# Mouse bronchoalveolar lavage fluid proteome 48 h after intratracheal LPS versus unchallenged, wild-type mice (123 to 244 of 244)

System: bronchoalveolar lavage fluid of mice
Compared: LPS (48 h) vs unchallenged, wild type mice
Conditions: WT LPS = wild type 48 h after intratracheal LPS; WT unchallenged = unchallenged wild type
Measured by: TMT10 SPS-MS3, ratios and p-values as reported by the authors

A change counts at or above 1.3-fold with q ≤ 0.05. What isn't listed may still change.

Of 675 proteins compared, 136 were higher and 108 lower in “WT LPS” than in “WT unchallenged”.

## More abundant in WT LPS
Gene name,Fold change
Hbb-b1,3.6×
Tln1,3.5×
Tuba4a,3.5×
Tgfbi,3.5×
Capza1,3.4×
Itih3,3.4×
Cap1,3.4×
Actr3,3.4×
Actbl2,3.2×
Fgb,3.2×
Plek,3.2×
Actc1,3.2×
Il1r2,3.2×
Serpina3m,3.1×
Vim,3.1×
Apobr,3.1×
Mmp9,3.1×
Tubb5,3×
Arpc2,3×
Coro1a,2.9×
Gpi,2.9×
Itgb2,2.8×
Arpc1b,2.8×
Hnrnpf,2.8×
Fstl1,2.8×
Rab7a,2.7×
Xdh,2.7×
Pygl,2.7×
H2-K1,2.6×
C1ra,2.6×
Actb,2.6×
Eno1,2.6×
Tkt,2.6×
Gbp2,2.5×
Cyrib,2.5×
Capzb,2.5×
Lbp,2.5×
Macroh2a1,2.4×
Ostf1,2.4×
Ptpn6,2.4×
Arpc4,2.4×
Cfb,2.4×
Anxa1,2.3×
Ehd1,2.3×
Cpn2,2.3×
Galns,2.3×
Lsp1,2.3×
Fga,2.3×
Gda,2.2×
Pgd,2.2×
Pkm,2.1×
Pfn1,2.1×
Cfp,2.1×
C3,2.1×
Arpc5,2.1×
Myh9,2×
Crp,2×
Aldoa,2×
Actn1,2×
Lpl,2×
Psap,2×
Taldo1,2×
Lcp1,1.9×
Pigr,1.9×
Pnp,1.8×
G6pdx,1.7×
Wdr1,1.7×
Gsr,1.7×
Clu,1.7×
Prdx5,1.6×
Cotl1,1.6×
Pgam1,1.6×
Tpd52,1.5×
F13a1,1.5×
Serpina10,1.4×

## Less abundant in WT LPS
Gene,Fold change
Efemp1,3.2×
Inmt,3.1×
Lyz2,3.1×
Ttr,3.1×
Cst3,3×
Clic4,2.9×
Tgm2,2.9×
Akr1b1,2.8×
Aga,2.7×
Anxa6,2.7×
Ces1,2.6×
Ces1c,2.6×
Serpinb6,2.6×
Idh1,2.5×
Rpl23a,2.5×
Tagln2,2.5×
Dpysl2,2.4×
Ear2,2.3×
Slc39a4,2.3×
Gprc5a,2.2×
Hint1,2.2×
Serpina1a,2.2×
Mdh1,2.1×
Arhgdia,2.1×
F2,2×
Serpina1b,2×
Sod3,1.9×
Sftpa1,1.9×
Alb,1.9×
Pros1,1.9×
Sparc,1.9×
Man2b1,1.9×
Rps27a,1.9×
Glod4,1.8×
Serpinf1,1.8×
Clec3b,1.8×
Agt,1.7×
Ager,1.7×
Anxa3,1.7×
Serpind1,1.6×
Lum,1.6×
Azgp1,1.6×
Gpx3,1.6×
Il1rap,1.5×
Gsn,1.5×
Tf,1.4×
Ifnar2,1.4×